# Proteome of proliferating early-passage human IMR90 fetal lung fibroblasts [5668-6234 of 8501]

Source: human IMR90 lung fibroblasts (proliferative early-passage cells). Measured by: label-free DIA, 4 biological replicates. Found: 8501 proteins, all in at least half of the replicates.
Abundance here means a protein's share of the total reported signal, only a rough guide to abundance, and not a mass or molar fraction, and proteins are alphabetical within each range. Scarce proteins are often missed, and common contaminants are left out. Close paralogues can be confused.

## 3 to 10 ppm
- A0A6Q8PF18, Tripartite motif-containing protein 2
- ACAD11
- ACTR6
- ADAMTS2
- ADARB1
- ADO
- AGPAT4
- AKAP1
- AKAP10
- ALG10B/ALG10
- ALG13
- ALKBH3
- AMBRA1
- AMMECR1
- AMOTL2
- AMPD3
- AMZ2
- ANAPC10
- ANAPC16
- ANGEL2
- ANKIB1
- ANKRD40
- ANKRD54
- ANO1
- AOC1
- AP4E1
- AP5S1
- AP5Z1
- APBB1
- APC
- APTX
- ARHGAP22
- ARHGEF28
- ARHGEF6
- ARID3A
- ARID4B
- ARL6
- ARSJ
- ASB6
- ASPN
- ATAT1
- ATG13
- ATN1
- ATP11B
- ATPAF2
- B4GALT4
- BACC1
- BAK1
- BCAS3
- BCL9
- BET1L
- BIN3
- BLTP3A
- BORCS5
- BRAF
- BST1
- BTBD1
- C18orf21
- C19orf12
- C1D
- C1orf52
- C6orf47
- C6orf89
- CABIN1
- CAMK4
- CAMLG
- CAND2
- CASKIN2
- CASP2
- CASTOR2
- CCDC80
- CCDC85C
- CCDC90B
- CCDC92
- CCNB2
- CCNH
- CCNL1
- CCNL2
- CCNT2
- CDCA3
- CDCA8
- CDIN1
- CDK5RAP1
- CDR2
- CDR2L
- CENPA
- CENPC
- CEP120
- CHCHD1
- CHKA
- CHKB
- CHSY1
- CLASRP
- CMTR2
- COL13A1
- COQ6
- COQ8A
- COQ9
- COX18
- CREB3L1
- CRYBG1
- CTU1
- CUEDC2
- CUSTOS
- CWC25
- CYBA
- CYP27A1
- D2HGDH
- DCAF11
- DCP1B
- DCTPP1
- DCUN1D4
- DDHD1
- DDX59
- DENND2B
- DERPC
- DESI2
- DGKH
- DGUOK
- DHODH
- DIP2A
- DIS3L
- DLG3
- DMAC2
- DMAP1
- DMXL1
- DMXL2
- DNAJC15
- DOCK4
- DOLK
- DOLPP1
- DPF2
- DPYD
- DPYSL4
- DROSHA
- DSTYK
- DTL
- DYNC2I2
- ECSIT
- ECT2
- EEPD1
- EFNB1
- EHBP1L1
- ELP5
- ELP6
- ENTPD4
- ENTPD6
- EPB41
- EPB41L5
- ETNK1
- ETV6
- EVA1B
- EVI5L
- F10
- FAM111A
- FAM76A
- FAM83D
- FARP2
- FBH1
- FBXO3
- FBXO4
- FBXW2
- FBXW5
- FEM1B
- FERRY3
- FEZ2
- FGF5
- FHIP2B
- FLVCR1
- FN3K
- FSAF1
- FUT11
- GABARAPL1
- GATB
- GEMIN6
- GEMIN7
- GEMIN8
- GGT7
- GINS3
- GLCCI1
- GLI2
- GMEB2
- GPN3
- GPRASP2
- GPT2
- GRPR
- GSTCD
- GTF2H3
- GTPBP2
- GTPBP8
- GUF1
- H0YIV9, Glutamyl-tRNA(Gln) amidotransferase subunit C, mitochondrial
- HAUS5
- HAUS8
- HEATR6
- HECTD4
- HELZ
- HEMK2
- HIRIP3
- HLCS
- HMG20A
- HMGCR
- HMGXB4
- HMMR
- HOMER1
- HPS3
- HSD17B7
- IBA57
- IFI35
- IFRD2
- IFT122
- IFT172
- IGF1R
- IGSF8
- IL13RA1
- INCENP
- INTS2
- IP6K1
- ISY1
- ITGA11
- KATNA1
- KHDC4
- KIAA1143
- KIAA1549L
- KIRREL3
- KLC4
- KLHDC2
- KLHDC4
- KLHL42
- KMT2D
- KYAT1
- L2HGDH
- LAMA4
- LATS1
- LDAF1
- LGMN
- LHPP
- LIG4
- LIX1L
- LMF1
- LRCH1
- LRP11
- LRP12
- LRRC17
- LRRC8D
- LTBP1
- LZTFL1
- LZTR1
- MAB21L1
- MAEA
- MAGED4
- MAN2C1
- MAP2K7
- MAU2
- MBTPS1
- MBTPS2
- MCUB
- MEA1
- MEAF6
- MED13L
- MED27
- MEIS1
- METTL26
- MFAP3
- MIB2
- MIER1
- MLST8
- MMAB
- MOSPD1
- MPI
- MPV17
- MPV17L2
- MRAS
- MRPL42
- MRPL50
- MRPL52
- MRTFB
- MSANTD2
- MT-ATP8
- MTARC2
- MTFR1L
- MTHFSD
- MTMR3
- MTNAP1
- MTRR
- MTSS2
- MYO19
- NAA16
- NAA38
- NADK
- NAXD
- NBEAL2
- NCBP2AS2
- NCOA3
- NCOA7
- NDN
- NDOR1
- NDUFA3
- NDUFAF1
- NDUFAF7
- NELFE
- NEPRO
- NFATC2IP
- NFATC4
- NFXL1
- NFYB
- NIN
- NIPBL
- NKIRAS2
- NOL12
- NOTCH3
- NPHP3
- NRBF2
- NRGN
- NSD3
- NSMCE4A
- NT5C3B
- NUBPL
- NXPE3
- OBI1
- OBSL1
- OPHN1
- ORMDL1
- OXR1
- PAAT
- PAIP2
- PANK2
- PARL
- PCDH18
- PCDHGA4
- PCF11
- PDCD2
- PDCD2L
- PDZD11
- PEG10
- PGS1
- PHACTR4
- PHETA2
- PHF1
- PHF8
- PHKG2
- PHRF1
- PIGB
- PIK3CD
- PIK3R1
- PINX1
- PKMYT1
- PKP4
- PLCD3
- PLCXD1
- PLEKHM2
- PLPP6
- POC1A
- POLB
- POLE4
- POLG
- POLR2I
- POLR2M
- POLR3D
- POM121
- POMGNT1
- POMP
- POMT1
- POMT2
- POP5
- POP7
- PPOX
- PPP1R11
- PPP1R14A
- PPP2R5B
- PPP4R3B
- PRKAR1B
- PRKRIP1
- PRMT7
- PRMT9
- PRPF18
- PTBP2
- PTEN
- PTOV1
- PTPRA
- PTPRJ
- PXMP2
- RAB4B
- RAD54L2
- RANGRF
- RAPGEF2
- RAPGEF6
- RASA2
- RBMX2
- RBMXL1
- RGS20
- RIC1
- RMND5A
- RNF113A
- RNF121
- RNF123
- RNF170
- RNF185
- RPRD2
- RPS6KA1
- RPUSD3
- RSBN1L
- RWDD2B
- RXRA
- SAMD8
- SAP30
- SARDH
- SARM1
- SASH1
- SAV1
- SCAP
- SDCCAG8
- SEC11C
- SEL1L3
- SELENOM
- SELENOS
- SEMA4C
- SENP1
- SEPHS2
- SETX
- SGCB
- SGF29
- SH2D5
- SHFL
- SHMT1
- SHTN1
- SIRT6
- SKA1
- SKA3
- SLC25A16
- SLC25A33
- SLC25A46
- SLC26A11
- SLC2A13
- SLC35A1
- SLC35B4
- SLC38A10
- SLC39A13
- SLC66A2
- SLC7A6OS
- SMARCD3
- SMDT1
- SMIM12
- SMIM13
- SNIP1
- SNTB1
- SNX15
- SNX19
- SNX30
- SP3
- SPAST
- SPIRE1
- SPRY2
- SPTY2D1
- ST3GAL6
- STIM2
- STING1
- STRADA
- STRBP
- STX10
- STX17
- SUDS3
- SYNE3
- SYNRG
- SYT1
- TAB2
- TAF9
- TAGLN3
- TAMM41
- TANGO6
- TANK
- TAOK2
- TBC1D22A
- TBPL1
- TDRD3
- TDRD7
- TECPR2
- TENT5A
- TERF2
- TEX2
- TEX261
- TGFB1
- TGFBRAP1
- TICAM1
- TIPIN
- TLCD3A
- TLE4
- TMEM128
- TMEM161A
- TMEM168
- TMEM179B
- TMEM18
- TMEM184B
- TMEM260
- TMUB1
- TNFAIP2
- TNFAIP3
- TNIK
- TNIP1
- TNS2
- TONSL
- TOP3A
- TOPBP1
- TOR3A
- TRAPPC10
- TREX1
- TRIM24
- TRIM27
- TRIM4
- TRIM55
- TRIM65
- TRMT11
- TRPC4AP
- TRPT1
- TSEN15
- TTC39C
- TTK
- TULP3
- TWNK
- TYW5
- UBE2F
- UBE2J2
- UBE3B
- UBL7
- ULBP2
- ULBP3
- ULK3
- UPP1
- USP33
- USP34
- VCAN
- VEZF1
- VPS37C
- WASF1
- WDFY2
- WDFY3
- WDR20
- WDR41
- WDR62
- WDR91
- WEE1
- WIPF1
- WIPF2
- WNT5B
- WRAP53
- XYLT2
- YEATS4
- YIPF1
- ZBTB10
- ZC3H13
- ZCCHC4
- ZDHHC3
- ZEB2
- ZFAND6
- ZFP90
- ZGPAT
- ZHX3
- ZMYND11
- ZNF24
- ZNF281
- ZNF318
- ZNF462
- ZNF512B
- ZNF703
- ZNF768
- ZNF93
- ZRSR2